Title: Danio rerio dhrs7ca Dehydrogenase/reductase SDR family member 7C-A

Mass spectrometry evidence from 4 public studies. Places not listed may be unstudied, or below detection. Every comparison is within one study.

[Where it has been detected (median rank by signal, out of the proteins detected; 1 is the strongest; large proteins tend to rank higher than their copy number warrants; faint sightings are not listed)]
- larval trunk — rank 1200 of 5700 (1 study)
- embryo — rank 1900 of 7700 (1 study)
- larva — rank 1900 of 6000 (1 study)
- ventricle — rank 2500 of 5000 (1 study)
- atrium — rank 2900 of 5300 (1 study)